## Homo sapiens Plexin-A4 (PLXNA4)

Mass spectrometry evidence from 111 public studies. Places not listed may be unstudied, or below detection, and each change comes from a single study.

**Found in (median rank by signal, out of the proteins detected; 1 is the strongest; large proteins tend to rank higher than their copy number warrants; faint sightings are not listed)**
  iPSC-derived cortical neurons  rank 280 of 4600 (1 study)
  prefrontal cortex  rank 410 of 8500 (1 study)
  premotor cortex  rank 280 of 3700 (1 study)
  blood platelets  rank 520 of 3700 (2 studies, 100 to 930)
  cortical organoids  rank 780 of 4900 (3 studies, 470 to 2600)
  cerebral cortex  rank 760 of 4600 (6 studies, 550 to 1500)
  CA1 region of hippocampus  rank 850 of 5300 (1 study)
  temporal cortex  rank 840 of 4800 (2 studies, 820 to 850)
  hippocampal graft (Homo sapiens with Mus musculus)  rank 1100 of 7600 (1 study)
  perirhinal cortex  rank 900 of 4900 (1 study)
  entorhinal cortex  rank 930 of 4800 (1 study)
  substantia nigra  rank 960 of 4800 (3 studies, 610 to 1200)
  frontal cortex  rank 880 of 3700 (5 studies, 400 to 1500)
  midbrain organoids  rank 1300 of 6300 (1 study)
  subplate  rank 470 of 830 (1 study)
  iPSC-derived cardioids  rank 1100 of 4600 (1 study)
  dorsal subventricular zone  rank 480 of 770 (1 study)
  platelets  rank 990 of 3300 (6 studies, 870 to 2100)
  hippocampus  rank 1100 of 4100 (4 studies, 1100 to 1200)
  middle temporal gyrus  rank 1000 of 3200 (1 study)
  decidua  rank 780 of 1900 (1 study)
  sensorimotor cortex  rank 1000 of 3200 (1 study)
  iPSC-derived neural cells  rank 1700 of 8300 (1 study)
  parietal cortex  rank 1100 of 3700 (1 study)
  temporal lobe  rank 1100 of 3800 (1 study)
  iPSC-derived neural stem cells  rank 750 of 1500 (1 study)
  striatum  rank 570 of 840 (1 study)
  iPSC-derived neural stem cells (Homo sapiens with Zika virus)  rank 760 of 1500 (1 study)
  iPSC-derived neural stem cells (Homo sapiens with Dengue virus)  rank 780 of 1500 (1 study)
  iPSC-derived midbrain dopaminergic neurons  rank 1700 of 6800 (2 studies, 690 to 2700)
  brain  rank 1400 of 4500 (4 studies, 810 to 1800)
  subcutaneous adipose tissue  rank 1400 of 3900 (1 study)
  induced neurons  rank 1800 of 6100 (5 studies, 380 to 3500)
  dorsolateral prefrontal cortex  rank 1200 of 2800 (1 study)
  occipital cortex  rank 1400 of 3800 (1 study)
  motor cortex  rank 1400 of 3000 (1 study)
  cardiac organoids  rank 1500 of 3400 (1 study)
  occipital artery  rank 1700 of 4200 (1 study)
  iPSC-derived neurons  rank 2400 of 7500 (4 studies, 650 to 4900)
  glioblastoma tumor  rank 1600 of 3100 (1 study)
  NB1 cells  rank 2700 of 8300 (2 studies, 1100 to 4200)
  temporal artery  rank 1900 of 4200 (1 study)
  thoracic aorta  rank 2500 of 6800 (1 study)
  medulla oblongata  rank 1700 of 2900 (1 study)
  olfactory bulb  rank 1700 of 2700 (1 study)
  dentate gyrus  rank 2300 of 4900 (1 study)
  iPSC-derived neuronal cells  rank 3000 of 7600 (1 study)
  high-grade glioma  rank 2300 of 4600 (1 study)
  SU.86.86 cells  rank 3100 of 7900 (1 study)
  SH-SY5Y cells  rank 2900 of 7000 (4 studies, 2000 to 5500)
  peripheral blood mononuclear cells  rank 2900 of 6500 (2 studies, 1900 to 3900)
  Mast97 cells  rank 3600 of 8700 (1 study)
  MCF10A cells  rank 3000 of 5800 (2 studies, 1400 to 4600)
  brain microvascular endothelial cells  rank 2700 of 4900 (1 study)
  RPE-1 cells  rank 2700 of 4600 (1 study)
  COR-L24 cells  rank 3600 of 8500 (1 study)
  cerebellum  rank 2500 of 3900 (1 study)
  patient-derived glioblastoma cells  rank 2600 of 4100 (1 study)
  pheochromocytoma cells  rank 2400 of 3600 (1 study)
  TT cells  rank 3700 of 8100 (1 study)
  TEX cells  rank 3500 of 6800 (1 study)
  iPSC-derived cardiomyocytes  rank 4200 of 8800 (2 studies, 3000 to 5500)
  telencephalic organoids  rank 3700 of 5900 (1 study)
  iPSC-derived dopaminergic neurons  rank 4500 of 8800 (1 study)
  cultured adipocytes  rank 3800 of 6000 (1 study)
  HT-1080 cells  rank 4500 of 8500 (2 studies, 4200 to 4800)
  hTERT RPE-1 cells  rank 4300 of 7100 (1 study)
  HEL92.1.7 cells  rank 3900 of 5800 (1 study)
  cerebral organoids  rank 5000 of 7700 (2 studies, 4700 to 5200)
  melanoma  rank 5000 of 7300 (1 study)
  KCNR cells  rank 5500 of 8700 (1 study)
  MAST109 cells  rank 5600 of 8700 (1 study)

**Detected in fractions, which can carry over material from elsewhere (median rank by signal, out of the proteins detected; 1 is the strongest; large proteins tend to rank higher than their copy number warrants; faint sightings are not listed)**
  cerebral cortex, synaptoneurosomes  rank 200 of 5400 (1 study)
  angular gyrus, sarkosyl-insoluble fraction  rank 410 of 7500 (1 study)
  SH-SY5Y cells, mitochondria  rank 560 of 3000 (1 study)
  angular gyrus, Sarkosyl-soluble fraction  rank 720 of 4000 (1 study)
  middle frontal gyrus, membranes  rank 480 of 1700 (1 study)
  white matter, extracellular vesicles  rank 720 of 3500 (1 study)
  neuroblastoma xenograft, plasma membrane  rank 990 of 4200 (1 study)
  spinal cord, synaptoneurosomes  rank 1300 of 5500 (1 study)

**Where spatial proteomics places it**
  plasma membrane  iNeurons

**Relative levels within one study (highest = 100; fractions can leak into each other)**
  TALL-104 cells 100, P12-ICHIKAWA cells 52, COG-LL-332h cells 39, COG-LL-394h cells 36, down to NALL-1 cells 10
  SU.86.86 cells 100, COR-L24 cells 91, TT cells 80

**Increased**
  day 70 vs day 0 of differentiation [human cerebral organoids derived from stem cells]: 1.7-fold (n=4)
  day 120 vs day 0 of differentiation [human cerebral organoids derived from stem cells]: 1.9-fold (n=4)
  1% O2 vs 20% O2 for 7 days [primary human coronary artery endothelial cells cultured for 7 days]: quantified only in 1% O2 (n=5)
  cortical organoids (IDMA medium) vs undifferentiated iPSCs [10-week cortical organoids differentiated from human induced pluripotent stem cells vs human induced pluripotent stem cells (UCLiOO017-A-1 line)]: quantified only in IDMA organoid (n=3)
  cortical organoids (BrainPhys medium) vs undifferentiated iPSCs [10-week cortical organoids differentiated from human induced pluripotent stem cells vs human induced pluripotent stem cells (UCLiOO017-A-1 line)]: quantified only in BrainPhys organoid (n=3)
  rosiglitazone vs solvent control [adipocytes differentiated in culture from stromal vascular fraction cells of human subcutaneous adipose tissue]: 1.8-fold (n=7)
  Ngn2-induced neurons (18 days) vs hiPSCs [human hiPSC-derived Ngn2-induced neurons vs human hiPSCs]: 18-fold (n=2)
  9 days of differentiation vs undifferentiated iPSCs [human iPSC-derived NGN2-induced glial-free excitatory neurons (igNeurons) differentiated from iPSCs]: 19-fold (n=3)
  day 15 vs day 9 of differentiation [human iPSC-derived NGN2-induced glial-free excitatory neurons (igNeurons) differentiated from iPSCs]: 1.6-fold (n=3)
  day 40 neurons vs undifferentiated iPSCs [human iPSC-derived NGN2-induced glial-free excitatory neurons (igNeurons) differentiated from iPSCs]: 38-fold (n=3)
  day 15 of differentiation vs day 0, wild type [human LUHMES cells differentiated towards neurons in culture]: 14-fold (n=3)
  day 120 vs day 40 in hSYN1::dTomato+ neurons [hSYN1::dTomato-positive cells FACS-sorted from telencephalic organoids grown from human H9 dual reporter stem cells]: 1.9-fold (n=3)
  day 3 vs day 0 of neuronal induction, 2D culture [human ReNcell neural stem cells differentiated into neurons]: 3-fold (n=2)
  day 8 vs day 0 of neuronal induction, 2D culture [human ReNcell neural stem cells differentiated into neurons]: 5-fold (n=2)
  day 18 vs day 0 of neuronal induction, 2D culture [human ReNcell neural stem cells differentiated into neurons]: 3.6-fold (n=2)
  day 3 vs day 0 of neuronal induction, 3D culture [human ReNcell neural stem cells differentiated into neurons]: 3.2-fold (n=2); this study has 2 more such comparisons
  differentiated vs undifferentiated, wild type [human SH-SY5Y neuroblastoma cells]: 3.3-fold (n=3)
  FT671 vs DMSO, undifferentiated [human SH-SY5Y neuroblastoma cells]: 2-fold (n=3)
  retinoic acid in 3% FBS for 6 days vs undifferentiated [human SH-SY5Y neuroblastoma cells]: 3.1-fold (n=3)
  day 90 vs day 60 [intact dorsal forebrain-enriched telencephalic organoids grown from human H9 embryonic stem cells]: 2.4-fold (n=3)
  hypospermatogenesis vs obstructive azoospermia with normal spermatogenesis [formalin-fixed paraffin-embedded testis biopsies from men with azoospermia]: 2.1-fold (n=9)
  Sertoli cell only syndrome vs obstructive azoospermia with normal spermatogenesis [formalin-fixed paraffin-embedded testis biopsies from men with azoospermia]: 3.8-fold (n=9)

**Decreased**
  triple-negative breast tumor vs matched adjacent non-tumor tissue [surgically resected breast tissue from patients with triple-negative breast cancer]: 2.6-fold (n=9)
  hypoxia (1% O2, 1 week) vs normoxia (21% O2) [human HEK293 wild-type cells]: quantified only in Normoxia (n=3)
  NCGC-6782 (1 µM, 24 h) vs DMSO [human HT-1080 cells]: 3-fold (n=4)
  long-term estrogen-deprived (LTED) vs parental, both serum-starved and unstimulated [human MCF7 breast cancer cells]: quantified only in parental 0 min (n=3)
  long-term estrogen-deprived (LTED) cells in their own estrogen-free medium vs parental cells in normal medium [human MCF7 breast cancer cells]: quantified only in parental (n=3)
  tamoxifen-resistant (TAMR) cells with 4-hydroxytamoxifen vs parental cells in normal medium [human MCF7 breast cancer cells]: quantified only in parental (n=3)
  10 µM TBBPA vs DMSO (8 days) [in vitro differentiated human SGBS adipocytes]: 1.8-fold (n=4)

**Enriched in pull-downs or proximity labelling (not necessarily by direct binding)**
  surface-biotinylated capture vs control capture, hypoxia [streptavidin pull-downs from patient-derived glioblastoma culture U3017MG]: quantified only in Surface hypoxia (n=3)

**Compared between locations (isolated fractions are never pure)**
  isolated cerebral vessels vs bulk cortical tissue [cortical brain tissue of healthy adult humans]: 4.4-fold lower (n=4)
  white matter vs cortex in control brain [laser-microdissected formalin-fixed post-mortem human brain tissue]: 9.1-fold lower (n=3)